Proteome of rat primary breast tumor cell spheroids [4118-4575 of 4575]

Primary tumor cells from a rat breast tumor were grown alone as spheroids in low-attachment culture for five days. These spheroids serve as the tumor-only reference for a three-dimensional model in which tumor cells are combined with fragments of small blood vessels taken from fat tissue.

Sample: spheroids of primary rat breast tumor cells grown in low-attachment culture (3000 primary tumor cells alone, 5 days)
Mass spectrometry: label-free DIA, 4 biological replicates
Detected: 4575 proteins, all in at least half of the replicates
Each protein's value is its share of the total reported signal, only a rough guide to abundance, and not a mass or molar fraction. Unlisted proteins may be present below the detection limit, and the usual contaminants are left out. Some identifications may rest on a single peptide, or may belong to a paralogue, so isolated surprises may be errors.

Myocyte-specific enhancer factor 2D (Mef2d): 3.6 ppm; UPF0235 protein C15orf40 homolog (Q505I4): 3.6 ppm; FAM20B, glycosaminoglycan xylosylkinase (Fam20b): 3.6 ppm; CKLF-like MARVEL transmembrane domain containing 6 (Cmtm6): 3.6 ppm; Interleukin-1 receptor-associated kinase 3 (Irak3): 3.6 ppm; Serine/threonine-protein phosphatase 2A 56 kDa regulatory subunit (Ppp2r5a): 3.6 ppm; mRNA-capping enzyme (Rngtt): 3.6 ppm; Protein yippee-like (Ypel5): 3.6 ppm; Short coiled-coil protein (Scoc): 3.6 ppm; Diacylglycerol lipase-beta (Daglb): 3.6 ppm; Vesicle-associated membrane protein 4 (Vamp4): 3.6 ppm; Exocyst complex component 5 (Exoc5): 3.5 ppm; Fuctinin-3 (P80349): 3.5 ppm; Regulator of microtubule dynamics protein 1 (Rmdn1): 3.5 ppm; Brefeldin A-inhibited guanine nucleotide-exchange protein 1 (Arfgef1): 3.5 ppm; NIF3-like protein 1 (Nif3l1): 3.5 ppm.
All-trans-retinol dehydrogenase [NAD(+)] ADH7 (Adh7): 3.5 ppm; 3-phosphoinositide-dependent protein kinase 1 (Pdpk1): 3.5 ppm; Transgelin (Tagln): 3.5 ppm; TP53 induced glycolysis regulatory phosphatase (Tigar): 3.5 ppm; Nuclear factor 1 (Nfic): 3.5 ppm; Junctional adhesion molecule C (Jam3): 3.5 ppm; Coiled-coil domain-containing protein 50 (Ccdc50): 3.5 ppm; Fucose kinase (Fcsk): 3.5 ppm; Optineurin (Optn): 3.4 ppm; Neuronal membrane glycoprotein M6-b (Gpm6b): 3.4 ppm; Glucosamine 6-phosphate N-acetyltransferase (Gnpnat1): 3.4 ppm; Cytoplasmic tRNA 2-thiolation protein 2 (Ctu2): 3.4 ppm; Ubiquitin-associated domain-containing protein 1 (Ubac1): 3.4 ppm; StAR-related lipid transfer protein 3 (Stard3): 3.4 ppm; Ataxin 7-like 3B (Atxn7l3b): 3.4 ppm; Zinc finger, SWIM-type containing 8 (Zswim8): 3.4 ppm.
DnaJ heat shock protein family (Hsp40) member B2 (Dnajb2): 3.4 ppm; CAP-Gly domain-containing linker protein 1 (Clip1): 3.4 ppm; FCH and double SH3 domains 1 (Fchsd1): 3.4 ppm; Dynactin subunit 6 (Dctn6): 3.3 ppm; DNA mismatch repair protein Msh2 (Msh2): 3.3 ppm; Mitochondrial tRNA-specific 2-thiouridylase 1 (Trmu): 3.3 ppm; Gamma-secretase subunit PEN-2 (Psenen): 3.3 ppm; Caveolin-2 (Cav2): 3.3 ppm; Cyclin dependent kinase inhibitor (Cdkn1b): 3.3 ppm; Chaperone Ric-8A (Ric8a): 3.3 ppm; PX domain-containing protein kinase-like protein (Pxk): 3.3 ppm; SR-related and CTD-associated factor 8 (Scaf8): 3.3 ppm; Poly (ADP-ribose) polymerase family, member 12 (Parp12): 3.3 ppm; Exocyst complex component 3 (Exoc3): 3.3 ppm; Microsomal glutathione S-transferase 3 (Mgst3): 3.3 ppm; Microtubule-actin cross-linking factor 1 (Macf1): 3.3 ppm.
CST complex subunit STN1 (Stn1): 3.3 ppm; Cullin-associated NEDD8-dissociated protein 2 (Cand2): 3.3 ppm; Kinesin motor domain-containing protein (ENSRNOG00000064986): 3.3 ppm; Cerebellar degeneration-related protein 2-like (Cdr2l): 3.2 ppm; Plexin domain containing 2 (Plxdc2): 3.2 ppm; Ras-related protein Rab-4A (Rab4a): 3.2 ppm; Protein FAM118B (Fam118b): 3.2 ppm; Phosphoglucomutase 2-like 1 (Pgm2l1): 3.2 ppm; Intraflagellar transport 20 (Ift20): 3.2 ppm; U4/U6 small nuclear ribonucleoprotein Prp3 (Prpf3): 3.2 ppm; arginine--tRNA ligase (Rars2): 3.2 ppm; Glycerol-3-phosphate acyltransferase 3 (Gpat3): 3.1 ppm; Erbb2 interacting protein (Erbin): 3.1 ppm; Dymeclin (Dym): 3.1 ppm; Mitochondrial fission factor (Mff): 3.1 ppm; 2-(3-amino-3-carboxypropyl)histidine synthase subunit 2 (Dph2): 3.1 ppm.
Coiled-coil domain containing 97 (Ccdc97): 3.1 ppm; Mitochondrial ribosomal protein L32 (Mrpl32): 3.1 ppm; Thyroid hormone receptor interactor 6 (Trip6): 3.1 ppm; Cap-specific mRNA (nucleoside-2'-O-)-methyltransferase 1 (Cmtr1): 3.1 ppm; Peptidyl-prolyl cis-trans isomerase G (Ppig): 3.1 ppm; Heme transporter HRG1 (Slc48a1): 3.1 ppm; Peptidase M20 domain containing 1 (Pm20d1): 3.1 ppm; Ubiquitin protein ligase E3 component n-recognin 7 (Ubr7): 3.1 ppm; Protein phosphatase, Mg2+/Mn2+ dependent, 1L (Ppm1l): 3.1 ppm; Autophagy related 2A (Atg2a): 3.1 ppm; Ral guanine nucleotide dissociation stimulator-like 2 (Rgl2): 3 ppm; RNA-binding protein 10 (Rbm10): 3 ppm; SAYSvFN domain-containing protein (ENSRNOG00000070657): 3 ppm; Family with sequence similarity 177, member A1 (Fam177a1): 3 ppm; RNA binding motif protein 26 (Rbm26): 3 ppm; Mitochondrial import receptor subunit TOM7 homolog (Tomm7): 3 ppm.
Dual specificity tyrosine-phosphorylation-regulated kinase 1A (Dyrk1a): 3 ppm; Synaptosomal-associated protein 29 (Snap29): 3 ppm; Motile sperm domain-containing protein 1 (Mospd1): 3 ppm; Armadillo repeat-containing protein 8 (Armc8): 3 ppm; Phosphorylated CTD interacting factor 1 (Pcif1): 3 ppm; Acyl-CoA-binding domain-containing protein 5 (Acbd5): 3 ppm; Fatty acid desaturase 3 (Fads3): 3 ppm; DNA replication complex GINS protein PSF3 (Gins3): 3 ppm; Mitochondrial peptide methionine sulfoxide reductase (Msra): 2.9 ppm; Ribonuclease H2 subunit B (Rnaseh2b): 2.9 ppm; Adenosylhomocysteinase-like 2 (Ahcyl2): 2.9 ppm; [F-actin]-monooxygenase MICAL1 (Mical1): 2.9 ppm; Liver carboxylesterase 1F (Ces1f): 2.9 ppm; Endonuclease (Endog): 2.9 ppm; N-acetyltransferase 9 (Nat9): 2.9 ppm; Retinol dehydrogenase 13 (Rdh13): 2.9 ppm.
Probable inactive tRNA-specific adenosine deaminase-like protein 3 (Adat3): 2.9 ppm; Granulocyte colony-stimulating factor (Csf3): 2.9 ppm; Angiopoietin-like 8 (Angptl8): 2.9 ppm; Alpha- and gamma-adaptin-binding protein p34 (Aagab): 2.8 ppm; Major histocompatibility complex class I-related protein 1 (Mr1): 2.8 ppm; Replication factor C subunit 3 (Rfc3): 2.8 ppm; Kinase D-interacting substrate of 220 kDa (Kidins220): 2.8 ppm; AarF domain containing kinase 5 (Adck5): 2.8 ppm; SH3 domain-binding glutamic acid-rich-like protein (Sh3bgrl2): 2.8 ppm; DNA polymerase alpha catalytic subunit (Pola1): 2.8 ppm; FIG4 phosphoinositide 5-phosphatase (Fig4): 2.8 ppm; RNA helicase (Ddx20): 2.8 ppm; A-kinase anchoring protein 10 (Akap10): 2.8 ppm; FUN14 domain-containing protein 1 (Fundc1): 2.7 ppm; MAP kinase-interacting serine/threonine-protein kinase 1 (Mknk1): 2.7 ppm; Cystathionine gamma-lyase (Cth): 2.7 ppm.
Exosome complex component RRP45 (Exosc9): 2.7 ppm; Mtr4 exosome RNA helicase (Mtrex): 2.7 ppm; AKT-interacting protein (Aktip): 2.7 ppm; Caspase recruitment domain family, member 19 (Card19): 2.7 ppm; Myotubularin (Mtm1): 2.7 ppm; H/ACA ribonucleoprotein complex subunit DKC1 (Dkc1): 2.7 ppm; Pyrroline-5-carboxylate reductase (Pycr1): 2.7 ppm; Phenylalanine--tRNA ligase, mitochondrial (Fars2): 2.6 ppm; Zinc finger protein 593 (Zfp593): 2.6 ppm; U1 small nuclear ribonucleoprotein C (Snrpc): 2.6 ppm; Store-operated calcium entry-associated regulatory factor (Saraf): 2.6 ppm; Leucine-rich repeat-containing protein 15 (Lrrc15): 2.6 ppm; Xylulose kinase (Xylb): 2.6 ppm; GMP reductase (Gmpr2): 2.6 ppm; Pleckstrin homology and FYVE domain containing 2 (Plekhf2): 2.6 ppm; Cytochrome c oxidase subunit 4 isoform 2, mitochondrial (Cox4i2): 2.6 ppm.
Receptor-binding cancer antigen expressed on SiSo cells (Ebag9): 2.6 ppm; SWI/SNF related, matrix associated, actin dependent regulator of chromatin, subfamily a, member 5 (Smarca5): 2.6 ppm; Sorting nexin family member 30 (Snx30): 2.6 ppm; Amyloid beta precursor protein binding family B member 2 (Apbb2): 2.5 ppm; DNA ligase 1 (Lig1): 2.5 ppm; Peroxisomal biogenesis factor 19 (ENSRNOG00000067472): 2.5 ppm; Phosphatidylinositol 4-kinase alpha (Pi4ka): 2.5 ppm; XIAP associated factor 1 (Xaf1): 2.5 ppm; ATP-binding cassette sub-family D member 1 (Abcd1): 2.5 ppm; Spermidine/spermine N1-acetyltransferase family member 2 (Sat2): 2.5 ppm; ST6 N-acetylgalactosaminide alpha-2,6-sialyltransferase 4 (St6galnac4): 2.5 ppm; Solute carrier family 4 member 1 adaptor protein (Slc4a1ap): 2.5 ppm; Family with sequence similarity 172, member A (Fam172a): 2.5 ppm; Uncharacterized protein (Wdr13): 2.5 ppm; Obscurin-like protein 1 (Obsl1): 2.5 ppm; Nuclear receptor-binding factor 2-like (LOC100363472): 2.5 ppm.
DnaJ heat shock protein family (Hsp40) member B14 (Dnajb14): 2.5 ppm; Slit homolog 2 protein (Slit2): 2.5 ppm; Polyamine oxidase (Paox): 2.5 ppm; RELB proto-oncogene, NF-kB subunit (Relb): 2.4 ppm; Probable G-protein coupled receptor 176 (Gpr176): 2.4 ppm; LUC7-like 3 pre-mRNA splicing factor (Luc7l3): 2.4 ppm; CCM2 scaffold protein (Ccm2): 2.4 ppm; Sorting nexin-24 (Snx24): 2.4 ppm; Glucoside xylosyltransferase 1 (Gxylt1): 2.4 ppm; ATP-dependent DNA helicase Q1 (Recql): 2.4 ppm; NAD(+) kinase (Nadk): 2.3 ppm; Probable RNA polymerase II nuclear localization protein SLC7A6OS (Slc7a6os): 2.3 ppm; Major facilitator superfamily domain containing 8 (Mfsd8): 2.3 ppm; Peroxisomal carnitine O-octanoyltransferase (Crot): 2.3 ppm; Docking protein 1 (Dok1): 2.3 ppm; Serine/threonine-protein phosphatase 2A 55 kDa regulatory subunit B delta isoform (Ppp2r2d): 2.3 ppm.
A-kinase anchor protein 13 (Akap13): 2.3 ppm; Bcl-2-like protein 11 (Bcl2l11): 2.3 ppm; Epsilon-sarcoglycan (Sgce): 2.3 ppm; Protein DPCD (Dpcd): 2.3 ppm; Lymphocyte antigen 96 (Ly96): 2.3 ppm; 1-acyl-sn-glycerol-3-phosphate acyltransferase delta (Agpat4): 2.3 ppm; Syndetin (Vps50): 2.3 ppm; Dysbindin (Dtnbp1): 2.2 ppm; Diaphanous-related formin 2 (Diaph2): 2.2 ppm; Solute carrier organic anion transporter family member 4A1 (Slco4a1): 2.2 ppm; Cd2 (cytoplasmic tail) binding protein 2 (Cd2bp2): 2.2 ppm; Neuropilin-2 (Nrp2): 2.2 ppm; Transmembrane protein 87B (Tmem87b): 2.2 ppm; Haloacid dehalogenase like hydrolase domain containing 5 (Hdhd5): 2.2 ppm; Glycylpeptide N-tetradecanoyltransferase (Nmt2): 2.2 ppm; KxDL motif-containing protein 1 (Kxd1): 2.2 ppm.
TOX high mobility group box family member 4 (Tox4): 2.2 ppm; Zinc finger TRAF-type-containing protein 1 (Zftraf1): 2.2 ppm; Mitochondrial transcription rescue factor 1 (Mtres1): 2.2 ppm; Cardiolipin synthase (CMP-forming) (Crls1): 2.2 ppm; Ubiquitin-conjugating enzyme E2C (Ube2c): 2.2 ppm; Zinc transporter ZIP6 (Slc39a6): 2.2 ppm; Arfaptin-2 (Arfip2): 2.1 ppm; SAM and SH3 domain containing 1 (Sash1): 2.1 ppm; Unconventional myosin-VI (Myo6): 2.1 ppm; Dihydroxyacetone phosphate acyltransferase (Gnpat): 2.1 ppm; Phytanoyl-CoA hydroxylase-interacting protein-like (Phyhipl): 2.1 ppm; Protein ABHD1 (Abhd1): 2.1 ppm; Protein arginine N-methyltransferase 3 (Prmt3): 2.1 ppm; Myeloid leukemia factor 2 (Mlf2): 2.1 ppm; U4/U6 small nuclear ribonucleoprotein Prp31 (Prpf31): 2.1 ppm; Numb-like protein (Numbl): 2.1 ppm.
AlkB homolog 6 (Alkbh6): 2.1 ppm; Biogenesis of lysosomal organelles complex 1 subunit 4 (Bloc1s4): 2.1 ppm; Autophagy related 2B (Atg2b): 2.1 ppm; Adhesion G protein-coupled receptor A2 (Adgra2): 2.1 ppm; Ubiquitin-conjugating enzyme E2E 1 (Ube2e1): 2.1 ppm; Tissue-type plasminogen activator (Plat): 2.1 ppm; HECT domain E3 ubiquitin protein ligase 3 (Hectd3): 2.1 ppm; Complement component C1q receptor (Cd93): 2.1 ppm; Trafficking protein particle complex subunit 2B (Trappc2b): 2.1 ppm; Enoyl-[acyl-carrier-protein] reductase, mitochondrial (Mecr): 2.1 ppm; Proton-coupled amino acid transporter 1 (Slc36a1): 2 ppm; Eyes absent homolog (Eya3): 2 ppm; Transcobalamin-2 (Tcn2): 2 ppm; E3 ubiquitin-protein ligase (Dtx3l): 2 ppm; Tubulin--tyrosine ligase (Ttl): 2 ppm; WD repeat domain phosphoinositide-interacting protein 4 (Wdr45): 2 ppm.
Uridine-cytidine kinase (Uck1): 2 ppm; DnaJ homolog subfamily C member 17 (Dnajc17): 2 ppm; Frizzled-2 (Fzd2): 2 ppm; Mesothelin (Msln): 2 ppm; Cadherin-6 (Cdh6): 2 ppm; Receptor-type tyrosine-protein phosphatase epsilon (Ptpre): 2 ppm; Elongation factor for RNA polymerase II (Ell): 2 ppm; Poly(A)-specific ribonuclease PARN (Parn): 2 ppm; Ubiquitin-conjugating enzyme E2 W (Ube2w): 2 ppm; Zinc finger CCCH-type with G patch domain-containing protein (Zgpat): 1.9 ppm; Complexin-2 (Cplx2): 1.9 ppm; Putative tRNA (cytidine(32)/guanosine(34)-2'-O)-methyltransferase (Ftsj1): 1.9 ppm; NGFI-A-binding protein 1 (Nab1): 1.9 ppm; Interferon regulatory factor 2 binding protein 1 (Irf2bp1): 1.9 ppm; Plexin A1 (Plxna1): 1.9 ppm; Protein-tyrosine sulfotransferase 1 (Tpst1): 1.9 ppm.
Leucine-rich repeat-containing protein 41 (Lrrc41): 1.9 ppm; Dual specificity mitogen-activated protein kinase kinase 5 (Map2k5): 1.9 ppm; Mitoferrin-1 (Slc25a37): 1.9 ppm; tRNA-dihydrouridine(47) synthase [NAD(P)(+)]-like (Dus3l): 1.9 ppm; WD repeat and FYVE domain containing 3 (Wdfy3): 1.9 ppm; Cyclin-dependent kinase 2-associated protein (Cdk2ap1): 1.9 ppm; Crooked neck-like protein 1 (Crnkl1): 1.9 ppm; 6-phosphofructo-2-kinase/fructose-2,6-bisphosphatase 3 (Pfkfb3): 1.8 ppm; Complement C2 (C2): 1.8 ppm; TBC1 domain family, member 22a (Tbc1d22a): 1.8 ppm; AN1-type zinc finger protein 5 (Zfand5): 1.8 ppm; Tyrosine-protein kinase (Jak1): 1.8 ppm; Eukaryotic translation initiation factor 4E binding protein 2 (Eif4ebp2): 1.8 ppm; Kinesin-associated protein 3 (Kifap3): 1.8 ppm; Class I histocompatibility antigen, Non-RT1.A alpha-1 chain (RT1-Aw2): 1.8 ppm; Small ribosomal subunit protein uS10m (Mrps10): 1.8 ppm.
Coiled-coil domain-containing protein 91 (Ccdc91): 1.8 ppm; UPF0449 protein C19orf25 homolog (Q6AY72): 1.8 ppm; Similar to chromosome 2 open reading frame 76 (C13h2orf76): 1.8 ppm; Cytoplasmic tRNA 2-thiolation protein 1 (Ctu1): 1.8 ppm; Synaptogyrin-2 (Syngr2): 1.7 ppm; AN1-type zinc finger protein 2B (Zfand2b): 1.7 ppm; UHRF1 binding protein 1 (Bltp3a): 1.7 ppm; WWC family member 3 (Wwc3): 1.7 ppm; Lipid droplet-associated hydrolase (Ldah): 1.7 ppm; Kelch-like ECH-associated protein 1 (Keap1): 1.7 ppm; Embryonal Fyn-associated substrate (Efs): 1.7 ppm; Rhotekin (Rtkn): 1.7 ppm; Unc-93 homolog B1, TLR signaling regulator (Unc93b1): 1.7 ppm; Synergin gamma (Synrg): 1.7 ppm; Nonsense-mediated mRNA decay factor SMG9 (Smg9): 1.7 ppm; Ubiquitin carboxyl-terminal hydrolase 16 (Usp16): 1.7 ppm.
Ankyrin repeat and SOCS box-containing 6 (Asb6): 1.7 ppm; Complex I assembly factor TIMMDC1, mitochondrial (Timmdc1): 1.7 ppm; Tumor suppressor candidate 3 (Tusc3): 1.7 ppm; Interferon-induced protein 35 (Ifi35): 1.7 ppm; Eukaryotic translation initiation factor 4E binding protein 3 (Ankhd1): 1.7 ppm; DNA mismatch repair protein (Msh6): 1.7 ppm; FAM3 metabolism regulating signaling molecule A (Fam3a): 1.7 ppm; WD repeat domain 37 (Wdr37): 1.7 ppm; Late cornified envelope 1M (LOC102552326): 1.6 ppm; Carbohydrate sulfotransferase (Chst14): 1.6 ppm; Exosome component 5 (Exosc5): 1.6 ppm; BTB domain and CNC homolog 1 (Bach1): 1.6 ppm; Phosphatidylinositol-3,5-bisphosphate 3-phosphatase (Mtmr2): 1.6 ppm; Spastin (Spast): 1.6 ppm; Sarcolemmal membrane-associated protein (Slmap): 1.6 ppm; Lysine-specific demethylase (Kdm3b): 1.6 ppm.
K Homology domain-containing protein (ENSRNOG00000066561): 1.6 ppm; Forkhead box O3 (Foxo3): 1.6 ppm; Manganese-dependent ADP-ribose/CDP-alcohol diphosphatase (Adprm): 1.5 ppm; GRB10 interacting GYF protein 1 (Gigyf1): 1.5 ppm; RAD21 cohesin complex component (Rad21): 1.5 ppm; Rho-related GTP-binding protein RhoE (Rnd3): 1.5 ppm; LanC lantibiotic synthetase component C-like 2 (Bacterial) (Lancl2): 1.5 ppm; tRNA wybutosine-synthesizing protein 4 (Lcmt2): 1.5 ppm; Transmembrane protein 161A (Tmem161a): 1.5 ppm; WD repeat-containing protein 89 (Wdr89): 1.5 ppm; Serine/threonine-protein kinase Nek6 (Nek6): 1.5 ppm; Argonaute RISC component 1 (ago-01): 1.5 ppm; Nuclear receptor co-repressor 2 (Ncor2): 1.5 ppm; Ribosome quality control complex subunit TCF25 (Tcf25): 1.5 ppm; Phosphatidylinositol 4,5-bisphosphate 3-kinase catalytic subunit alpha isoform (Pik3ca): 1.5 ppm; RELT-like 1 (Rell1): 1.5 ppm.
Leucine zipper protein 1 (Luzp1): 1.5 ppm; Attractin (Atrn): 1.5 ppm; Adenylate cyclase type 6 (Adcy6): 1.5 ppm; Protein O-glucosyltransferase 2 (Poglut2): 1.5 ppm; Dedicator of cytokinesis 11 (Dock11): 1.5 ppm; Zinc finger AN1-type containing 1 (Zfand1): 1.4 ppm; Transmembrane protein 222 (Tmem222): 1.4 ppm; DEAH-box helicase 32 (putative) (Dhx32): 1.4 ppm; Angel homolog 2 (Angel2): 1.4 ppm; Suppressor of IKBKE 1 (Sike1): 1.4 ppm; DDHD domain containing 2 (Ddhd2): 1.4 ppm; Vacuolar protein sorting-associated protein 53 homolog (Vps53): 1.4 ppm; Pre-mRNA processing factor 39 (Prpf39): 1.4 ppm; Pre-mRNA processing factor 4 (Prpf4): 1.4 ppm; Spindlin-1 (Spin1): 1.4 ppm; Vacuolar fusion protein MON1 homolog (Mon1b): 1.4 ppm.
Mitogen-activated protein kinase 8 (Mapk8): 1.4 ppm; RING-type E3 ubiquitin transferase (Trim21): 1.4 ppm; Dihydrouridine synthase 2 (Dus2): 1.4 ppm; Replication factor C subunit 5 (Rfc5): 1.4 ppm; Insulin-like growth factor 1 receptor (Igf1r): 1.4 ppm; Paraspeckle component 1 (Pspc1): 1.4 ppm; DNA-directed RNA polymerase subunit (Polr2a): 1.3 ppm; Rho guanine nucleotide exchange factor 25 (Arhgef25): 1.3 ppm; FAST kinase domain-containing protein 2, mitochondrial (Fastkd2): 1.3 ppm; Coiled-coil domain-containing protein 167 (Ccdc167): 1.3 ppm; Heterogeneous nuclear ribonucleoprotein H3 (Hnrnph3): 1.3 ppm; Tumor suppressor ARF (Cdkn2a): 1.3 ppm; mannosyl-glycoprotein endo-beta-N-acetylglucosaminidase (Engase): 1.3 ppm; LMBR1 domain containing 2 (Lmbrd2): 1.3 ppm; Similar to RIKEN cDNA 2310022B05 (C19h1orf198): 1.3 ppm; ASH2 like histone lysine methyltransferase complex subunit (Ash2l): 1.3 ppm.
Nucleoporin 188 (Nup188): 1.3 ppm; Beta-1,4-glucuronyltransferase 1 (B4gat1): 1.3 ppm; F-box only protein 3 (Fbxo3): 1.3 ppm; Zinc finger FYVE-type containing 1 (Zfyve1): 1.3 ppm; Target of rapamycin complex subunit LST8 (Mlst8): 1.3 ppm; Taxilin gamma (Txlng): 1.3 ppm; Kinetochore protein Spc24 (Spc24): 1.3 ppm; Protein phosphatase 1H (Ppm1h): 1.2 ppm; Family with sequence similarity 219, member A (Fam219a): 1.2 ppm; Autocrine motility factor receptor (Amfr): 1.2 ppm; Zinc finger protein 830 (Znf830): 1.2 ppm; Nibrin (Nbn): 1.2 ppm; Cyclin-dependent kinase 7 (Cdk7): 1.2 ppm; Trafficking protein particle complex subunit 10 (Trappc10): 1.2 ppm; G protein-coupled receptor kinase 5 (Grk5): 1.2 ppm; Hexosyltransferase (Chpf): 1.2 ppm.
StAR-related lipid transfer domain containing 13 (Stard13): 1.2 ppm; G protein subunit alpha 14 (Gna14): 1.2 ppm; Protein THEM6 (Them6): 1.2 ppm; Phosphatase and actin regulator 4 (Phactr4): 1.2 ppm; Similar to mKIAA1522 protein (RGD1561149): 1.2 ppm; Pantothenate kinase 2 (Pank2): 1.1 ppm; Diacylglycerol O-acyltransferase 1 (Dgat1): 1.1 ppm; Solute carrier family 38 member 10 (Slc38a10): 1.1 ppm; Threonine--tRNA ligase, mitochondrial (Tars2): 1.1 ppm; Protein cereblon (Crbn): 1.1 ppm; EF-hand domain-containing protein (ENSRNOG00000064129): 1.1 ppm; Nuclear factor of activated T-cells 5 (Nfat5): 1.1 ppm; MAP/microtubule affinity-regulating kinase 3 (Mark3): 1.1 ppm; non-specific serine/threonine protein kinase (Riok2): 1.1 ppm; BCL9 like (Bcl9l): 1.1 ppm; Golgin A1 (Golga1): 1.1 ppm.
Myocardin related transcription factor A (Mrtfa): 1.1 ppm; Similar to human chromosome 9 open reading frame 78 (C3h9orf78): 1 ppm; EMAP like 3 (Eml3): 1 ppm; Zc3hc1 protein (Zc3hc1): 1 ppm; Cyclic AMP-dependent transcription factor ATF-7 (Atf7): 1 ppm; BRCA1 associated protein (Brap): 1 ppm; Conserved oligomeric Golgi complex subunit 8 (Cog8): 1 ppm; Proline-rich coiled-coil 2B (Prrc2b): 1 ppm; CDC42 small effector protein 2 (Cdc42se2): 1 ppm; tRNA-specific adenosine deaminase 2 (Adat2): 1 ppm; E3 ubiquitin-protein transferase MAEA (Maea): 1 ppm; DNA-directed RNA polymerase II subunit RPB7 (Polr2g): 0.99 ppm; Tax1-binding protein 1 homolog (Tax1bp1): 0.99 ppm; Collagen type V alpha 2 chain (Col5a2): 0.99 ppm; Nuclear pore complex protein Nup88 (Nup88): 0.98 ppm; Ubiquitin carboxyl-terminal hydrolase MINDY (Mindy4): 0.97 ppm.
ERCC excision repair 6 like, spindle assembly checkpoint helicase (Ercc6l): 0.97 ppm; Myotubularin-related protein 12 (Mtmr12): 0.96 ppm; Nucleolar and coiled-body phosphoprotein 1 (Nolc1): 0.96 ppm; Polyglutamine-binding protein 1 (Pqbp1): 0.96 ppm; Retinoic acid receptor RXR-beta (Rxrb): 0.95 ppm; Phospholipid scramblase 1 (Plscr1): 0.93 ppm; ADAM metallopeptidase domain 12 (Adam12): 0.93 ppm; SOS Ras/Rac guanine nucleotide exchange factor 1 (Sos1): 0.92 ppm; Magnesium-dependent phosphatase 1 (Mdp1): 0.91 ppm; UEV and lactate/malate dehyrogenase domains (Uevld): 0.91 ppm; Coiled coil domain containing 88A (Ccdc88a): 0.91 ppm; ATP binding cassette subfamily B member 10 (Abcb10): 0.91 ppm; Serine/threonine-protein kinase 11-interacting protein (Stk11ip): 0.9 ppm; E3 ubiquitin-protein ligase RNF170 (Rnf170): 0.9 ppm; ArfGAP with FG repeats 2 (Agfg2): 0.9 ppm; EH domain binding protein 1 (Ehbp1): 0.87 ppm.
IQ motif containing GTPase activating protein 3 (Iqgap3): 0.87 ppm; Arylsulfatase K (Arsk): 0.87 ppm; Desumoylating isopeptidase 1 (Desi1): 0.86 ppm; Neuropilin-1 (Nrp1): 0.86 ppm; NEDD8-conjugating enzyme UBE2F (Ube2f): 0.86 ppm; 5'-nucleotidase domain containing 3 (Nt5dc3): 0.86 ppm; Disco-interacting protein 2 homolog C (Dip2c): 0.85 ppm; E3 ubiquitin-protein ligase XIAP (Xiap): 0.85 ppm; Neuron navigator 1 (Nav1): 0.85 ppm; Steroid hormone receptor ERR1 (Esrra): 0.84 ppm; Triple functional domain protein (Trio): 0.84 ppm; Succinate dehydrogenase assembly factor 1, mitochondrial (Sdhaf1): 0.83 ppm; Nuclear pore complex protein Nup153 (Nup153): 0.83 ppm; DNA-directed RNA polymerase III subunit RPC6 (Polr3f): 0.82 ppm; non-specific serine/threonine protein kinase (Smg1): 0.8 ppm; CKLF-like MARVEL transmembrane domain containing 7 (Cmtm7): 0.8 ppm.
Kinesin family member 13A (Kif13a): 0.79 ppm; Death inducer-obliterator 1 (Dido1): 0.76 ppm; Transmembrane p24 trafficking protein family member 8 (Tmed8): 0.75 ppm; SURP and G-patch domain-containing protein 1 (Sugp1): 0.74 ppm; Zinc finger and BTB domain-containing protein 7A (Zbtb7a): 0.73 ppm; Transcription factor YY1 (Yy1): 0.73 ppm; DIS3-like exonuclease 2 (Dis3l2): 0.71 ppm; Collagen, type IV, alpha 4 (Col4a4): 0.69 ppm; N(alpha)-acetyltransferase 38, NatC auxiliary subunit (Naa38): 0.68 ppm; Macoilin (Maco1): 0.68 ppm; Guanine nucleotide-binding protein-like 3 (Gnl3): 0.68 ppm; CCR4-NOT transcription complex subunit 11 (Cnot11): 0.67 ppm; Protein-tyrosine kinase 2-beta (Ptk2b): 0.66 ppm; Dyslexia susceptibility 2-like (LOC100294508): 0.65 ppm; Potassium channel tetramerization domain containing 17 (Kctd17): 0.64 ppm; Nuclear envelope integral membrane protein 1 (Nemp1): 0.62 ppm.
Metabolism of cobalamin associated B (Mmab): 0.62 ppm; Protein kintoun (Dnaaf2): 0.61 ppm; Glomulin, FKBP associated protein (Glmn): 0.58 ppm; SH3 and cysteine rich domain (Stac): 0.56 ppm; Ring finger protein 214 (Rnf214): 0.56 ppm; Hamartin (Tsc1): 0.54 ppm; Metallo-beta-lactamase domain containing 2 (Mblac2): 0.54 ppm; Sodium-dependent phosphate transporter 1 (Slc20a1): 0.53 ppm; FRY like transcription coactivator (Fryl): 0.51 ppm; ubiquitinyl hydrolase 1 (Usp32): 0.51 ppm; Apoptotic chromatin condensation inducer 1 (Acin1): 0.5 ppm; DNA repair protein XRCC1 (Xrcc1): 0.47 ppm; F-box protein 22 (Fbxo22): 0.46 ppm; Protein strawberry notch homolog 1 (Sbno1): 0.46 ppm; Chromatin target of PRMT1-like 1 (Chtopl1): 0.45 ppm; Serine/threonine-protein kinase MRCK alpha (Cdc42bpa): 0.45 ppm.
Protein unc-119 homolog A (Unc119): 0.45 ppm; Fasciculation and elongation protein zeta-2 (Fez2): 0.43 ppm; Zinc finger ZZ-type and EF-hand domain containing 1 (Zzef1): 0.42 ppm; Ubiquitin carboxyl-terminal hydrolase 30 (Usp30): 0.42 ppm; Kelch repeat and BTB domain containing 4 (Kbtbd4): 0.41 ppm; Formin 1 (Fmn1): 0.38 ppm; YY1 associated factor 2 (Yaf2): 0.38 ppm; MICAL-like protein 2 (Micall2): 0.36 ppm; Transmembrane protein 208 (Tmem208): 0.34 ppm; Enoyl-CoA hydratase domain-containing protein 3, mitochondrial (Echdc3): 0.33 ppm; Phosphoinositide phospholipase C (Plcd3): 0.33 ppm; THAP domain-containing protein 1 (Thap1): 0.33 ppm; Nonsense-mediated mRNA decay factor SMG8 (Smg8): 0.31 ppm; POU domain, class 2, transcription factor 1 (Pou2f1): 0.3 ppm; Proton myo-inositol cotransporter (Slc2a13): 0.29 ppm; non-specific serine/threonine protein kinase (Stk4): 0.29 ppm.
DNA polymerase beta (Polb): 0.28 ppm; IQ motif and SEC7 domain-containing protein 1 (Iqsec1): 0.26 ppm; Ephrin B2 (Efnb2): 0.26 ppm; Protein phosphatase 4, regulatory subunit 3B (Ppp4r3b): 0.25 ppm; Mitochondrial dynamics protein MID51 (Mief1): 0.24 ppm; Alpha-endosulfine (Ensa): 0.22 ppm; Katanin p60 ATPase-containing subunit A1 (Katna1): 0.18 ppm; Family with sequence similarity 219, member B (Fam219b): 0.16 ppm; Zinc finger RNA-binding protein (Zfr): 0.16 ppm; Anti-silencing function 1A histone chaperone (Asf1a): 0.14 ppm.